Sus scrofa Aminopeptidase N (ANPEP)

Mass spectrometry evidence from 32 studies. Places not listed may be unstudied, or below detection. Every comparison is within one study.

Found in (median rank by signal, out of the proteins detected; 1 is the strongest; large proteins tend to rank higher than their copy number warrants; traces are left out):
• kidney: rank 30 of 3300 (1 study)
• jejunum: rank 31 of 3500 (1 study)
• anterior pituitary cells: rank 80 of 6400 (1 study)
• ileum: rank 74 of 3300 (1 study)
• feces (microbial community with Sus scrofa domesticus): rank 17 of 160 (1 study)
• ileal contents: rank 23 of 270 (1 study)
• jejunum: rank 55 of 1300 (1 study)
• jejunum (Sus scrofa domesticus with Porcine epidemic diarrhea virus): rank 130 of 1300 (1 study)
• duodenum: rank 240 of 3500 (1 study)
• endometrium: rank 350 of 5100 (1 study)
• pancreas: rank 430 of 6500 (2 studies, 420 to 440)
• blood plasma: rank 190 of 1000 (1 study)
• glomerulus: rank 260 of 1400 (1 study)
• liver: rank 440 of 3700 (2 studies, 300 to 580)
• stomach pylorus: rank 490 of 3000 (1 study)
• proximal colon: rank 710 of 3500 (1 study)
• blood serum: rank 220 of 320 (1 study)
• liver: rank 500 of 1500 (1 study)
• right atrium: rank 1200 of 5200 (1 study)
• cecum: rank 1000 of 3500 (1 study)
• left ventricle: rank 1400 of 5000 (1 study)
• distal colon: rank 1200 of 3200 (1 study)
• breast: rank 1000 of 2200 (1 study)
• muscle satellite cells: rank 1200 of 2700 (1 study)
• granulosa cells: rank 1400 of 3100 (1 study)
• airway leukocytes: rank 1400 of 2400 (1 study)
• lung: rank 1900 of 4600 (1 study)
• lung lower lobe: rank 1700 of 3200 (1 study)
• left atrium: rank 2200 of 5200 (1 study)
• lung upper lobe: rank 1700 of 2900 (1 study)
• lung: rank 2700 of 6100 (1 study)
• right ventricle: rank 2500 of 5000 (1 study)
• pituitary gland: rank 2800 of 6400 (1 study)

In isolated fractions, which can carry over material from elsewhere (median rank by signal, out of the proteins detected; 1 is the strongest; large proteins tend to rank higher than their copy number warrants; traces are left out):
• milk, extracellular vesicles: rank 17 of 280 (1 study)
• seminal plasma, extracellular vesicles: rank 170 of 1500 (2 studies, 100 to 250)
• liver, microsomes: rank 250 of 1600 (1 study)
• liver, microsomes: rank 400 of 1800 (1 study)
• blood plasma, depleted of abundant proteins: rank 330 of 1100 (1 study)

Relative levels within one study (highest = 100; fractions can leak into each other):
• jejunum 100, distal colon 57, proximal colon 54

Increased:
• differentiated vs proliferating, DMD [satellite cells isolated from skeletal muscle of 3-day-old pigs and expanded in culture]: 4.2x (n=4)
• DMD exon 52 deletion vs wild type, younger than 1 week [skeletal muscle of domestic pigs]: quantified only in DMD <1 week (n=4)

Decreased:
• PEDV infection vs uninfected control [jejunum of 7-day-old piglets]: 2.5x (n=7)
• postnatal day 28 vs adult [liver microsomes of Göttingen minipigs]: 2.5x (n=4)
• postnatal day 7 vs adult [liver microsomes of Göttingen minipigs]: 3.2x (n=4)

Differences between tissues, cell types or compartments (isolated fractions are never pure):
• jejunum vs proximal colon [gastrointestinal mucus of adult pig]: 1.9x higher (n=3)